Title: Neutral lipids and sphingolipids in parental human Panc1 pancreatic cancer cells (positive-ion lipidomics)

Panc1 is a widely used human pancreatic ductal adenocarcinoma cell line, cultured here in high-glucose DMEM with fetal calf serum. These untreated parental cells were the controls for a subline selected under gemcitabine plus paclitaxel. Lipids were extracted with methyl tert-butyl ether and measured by reversed-phase LC-MS in positive-ion mode, which favours glycerolipids, cholesteryl esters and sphingolipids.

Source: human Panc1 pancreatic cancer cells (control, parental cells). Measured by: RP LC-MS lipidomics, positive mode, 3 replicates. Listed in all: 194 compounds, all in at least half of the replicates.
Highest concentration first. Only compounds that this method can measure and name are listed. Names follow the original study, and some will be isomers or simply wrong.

rank,name,found_in
1,SM 34:1;O2,3/3
2,CE 18:2,3/3
3,SM 42:2;2O,3/3
4,TG 16:0_18:1_18:1,3/3
5,TG 18:1_18:1_18:1,3/3
6,DG 18:1_18:1,3/3
7,TG 16:0_18:1_20:1,3/3
8,DG 16:0_18:1,3/3
9,TG 16:0_18:1_18:2,3/3
10,TG 18:1_18:1_18:2,3/3
11,SM 32:1;O2,3/3
12,TG 16:0_16:0_18:1,3/3
13,TG 16:0_16:1_18:1,3/3
14,SM 42:3;2O,3/3
15,DG 18:1_18:2,3/3
16,TG 18:1_18:1_20:1,3/3
17,TG 18:1_20:1_18:2,3/3
18,TG 16:0_18:0_18:1,3/3
19,CE 20:4,3/3
20,Cer 18:1;O2/24:1,3/3
21,TG 18:1_18:2_20:2,3/3
22,DG 18:0_18:1,3/3
23,DG 16:1_18:1,3/3
24,CE 18:1,3/3
25,DG 18:1_20:2,3/3
26,TG 14:0_16:0_18:1,3/3
27,SM 34:2;O2,3/3
28,SM 36:1;O2,3/3
29,DG 16:0_18:2,3/3
30,DG 16:0_16:1,3/3
31,TG 18:1_18:2_22:2,3/3
32,TG 16:1_18:1_18:2,3/3
33,TG 18:1_18:1_22:4,3/3
34,SM 40:2;2O,3/3
35,SM 34:0;O2,3/3
36,TG 18:1_20:1_20:2,3/3
37,SM 42:1;2O,3/3
38,TG 18:1_18:1_20:4,3/3
39,TG 14:0_18:1_18:2,3/3
40,DG 18:2_20:2,3/3
41,SM 33:1;O2,3/3
42,DG 18:1_20:1,3/3
43,TG 18:1_20:1_20:1,3/3
44,TG 18:0_18:1_20:1,2/3
45,TG 16:0_18:0_20:1,3/3
46,Cer 18:1;O2/24:0,3/3
47,TG 14:0_16:1_18:1,3/3
48,Cer 18:1;O2/24:2,3/3
49,CE 20:3,3/3
50,DG 16:0_16:0,3/3
51,TG 16:0_16:0_18:0,3/3
52,CE 20:2,3/3
53,TG 18:1_18:2_18:2,3/3
54,TG 18:1_20:1_22:4,3/3
55,TG 16:0_18:1_19:1,3/3
56,TG 14:0_16:0_18:0,3/3
57,TG 18:1_18:2_24:4,3/3
58,TG 18:1_18:2_24:2,3/3
59,TG 18:1_24:1_18:2,3/3
60,TG 14:0_16:0_16:1,3/3
61,DG 18:0_20:4,3/3
62,CE 22:6,3/3
63,TG 18:1_18:1_24:1,3/3
64,TG 16:0_18:0_18:0,3/3
65,TG 16:0_18:1_24:1,3/3
66,TG 14:0_16:0_16:0,3/3
67,TG 16:0_17:1_18:1,3/3
68,TG 18:1_18:1_19:1,3/3
69,TG 19:0_18:1_20:1,3/3
70,TG 17:0_18:1_18:2,3/3
71,LPC 18:1,3/3
72,LPC 16:0,3/3
73,DG 18:2_18:2,2/3
74,TG 18:1_18:1_22:5,3/3
75,TG 18:1_18:2_20:4,3/3
76,TG 16:0_17:0_18:1,3/3
77,TG 18:2_20:2_22:4,3/3
78,TG 16:1_18:2_18:2,3/3
79,SM 41:2;2O,3/3
80,TG 18:1_18:2_22:4,3/3
81,TG 14:0_18:1_20:4,3/3
82,SM 38:1;O2,3/3
83,LPC 18:0,3/3
84,TG 14:0_18:2_18:2,3/3
85,TG 18:1_18:1_26:5,3/3
86,TG 18:2_18:2_26:2,3/3
87,TG 18:1_18:1_22:6,3/3
88,TG 16:0_18:1_25:1,3/3
89,SM 41:1;2O,3/3
90,TG 16:0_16:2_18:2,3/3
91,TG 18:0_18:1_19:1,3/3
92,SM 36:2;O2,2/3
93,TG 18:1_18:2_26:2,3/3
94,TG 14:0_16:1_18:2,3/3
95,TG 18:1_19:1_18:2,3/3
96,TG 18:1_26:1_18:2,3/3
97,Cer 18:1;O2/22:0,3/3
98,TG 16:0_18:1_26:1,3/3
99,TG 15:0_16:0_18:1,3/3
100,DG 18:1_24:1,3/3
101,TG 16:0_18:2_20:4,3/3
102,DG 18:1_22:1,3/3
103,LPE 18:0,3/3
104,Cer 16:1;O2/24:1,3/3
105,TG 18:0_22:4_22:4,3/3
106,TG 18:0_20:0_18:1,3/3
107,Cer 18:1;O2/14:0,3/3
108,TG 17:0_18:0_18:1,3/3
109,TG 12:0_16:0_18:2,3/3
110,TG 17:1_18:1_18:2,3/3
111,DG 16:0_22:1,3/3
112,TG 16:0_16:1_17:1,3/3
113,TG 16:1_17:1_18:1,3/3
114,TG 18:1_19:1_20:2,3/3
115,TG 14:0_17:1_18:1,3/3
116,Cer 18:1;O2/23:0,3/3
117,TG 18:1_19:1_20:1,3/3
118,TG 18:1_18:1_28:5,3/3
119,CE 24:1,2/3
120,SM 44:2;2O,3/3
121,TG 16:0_22:4_22:5,3/3
122,TG 19:1_18:2_20:2,3/3
123,TG 18:1_22:4_22:4,3/3
124,DG 24:1_18:2,3/3
125,DG 16:0_24:1,3/3
126,SM 44:3;O2,3/3
127,DG 18:1_26:2,3/3
128,TG 18:1_24:3_22:4,3/3
129,TG 18:2_18:2_18:2,3/3
130,DG 18:0_22:4,2/3
131,TG 18:1_18:2_19:2,3/3
132,DG 18:1_19:1,3/3
133,LPC 18:2,3/3
134,TG 16:0_18:1_22:6,2/3
135,TG 18:1_24:1_22:4,3/3
136,SM 30:1;O2,3/3
137,Cer 18:1;O2/26:1,3/3
138,TG 14:0_14:0_16:0,3/3
139,TG 15:0_16:0_18:0,3/3
140,TG 18:2_18:2_18:3,3/3
141,DG 18:1_26:1,3/3
142,TG 16:0_18:0_20:0,3/3
143,TG 16:0_24:0_18:1,2/3
144,TG 16:0_18:2_22:6,3/3
145,DG 16:0_26:1,3/3
146,TG 18:1_20:2_26:2,3/3
147,TG 18:1_18:2_22:6,3/3
148,TG 18:2_18:2_22:5,3/3
149,TG 12:0_14:0_18:1,3/3
150,TG 16:0_17:0_18:0,3/3
151,TG 18:1_20:3_26:5,3/3
152,TG 18:1_19:1_22:3,3/3
153,TG 14:0_16:0_17:1,3/3
154,TG 18:1_19:1_22:4,3/3
155,TG 14:0_18:2_18:3,3/3
156,Cer 17:1;O2/24:1,2/3
157,TG 18:1_23:1_18:2,3/3
158,Cer 18:2;O2/26:1,3/3
159,TG 12:0_18:2_18:2,3/3
160,TG 18:1_20:1_26:2,3/3
161,TG 18:1_22:4_22:5,3/3
162,TG 16:1_17:1_18:2,3/3
163,TG 18:1_19:1_22:1,3/3
164,Cer 18:1;O2/26:2,2/3
165,TG 14:0_16:0_17:0,3/3
166,Cer 18:1;O2/26:0,3/3
167,TG 20:3_20:3_20:4,3/3
168,TG 12:0_16:1_18:2,3/3
169,Cer 18:1;O2/25:0,3/3
170,TG 16:1_16:1_17:1,3/3
171,TG 18:0_19:0_18:1,3/3
172,Cer 18:2;O2/23:0,2/3
173,TG 14:0_16:1_17:1,3/3
174,TG 18:1_18:1_25:1,3/3
175,TG 18:2_18:2_20:4,3/3
176,TG 18:1_25:1_18:2,3/3
177,Cer 16:1;O2/23:0,3/3
178,TG 16:0_18:0_19:0,3/3
179,Cer 18:1;O2/25:1,3/3
180,TG 18:1_26:1_22:4,3/3
181,TG 12:0_14:0_18:2,3/3
182,Cer 18:1;O2/20:0,2/3
183,TG 17:1_18:2_18:2,3/3
184,TG 16:1_18:2_18:3,3/3
185,TG 17:0_18:1_26:1,3/3
186,TG 18:1_26:1_22:3,3/3
187,TG 16:0_18:0_24:0,3/3
188,TG 18:1_24:1_24:2,3/3
189,TG 14:0_15:0_16:1,3/3
190,TG 18:1_19:1_26:1,3/3
191,TG 14:0_15:0_16:0,3/3
192,TG 18:1_27:1_18:2,3/3
193,TG 16:0_18:0_26:0,3/3
194,TG 16:1_18:1_18:1,3/3

Sphingomyelin 34:1 and cholesteryl linoleate stand well above everything else. Oleate-containing triacylglycerols and diacylglycerols make up most of the remaining top species. Chain assignments in triacylglycerols are tentative annotations, particularly where very long chains are reported.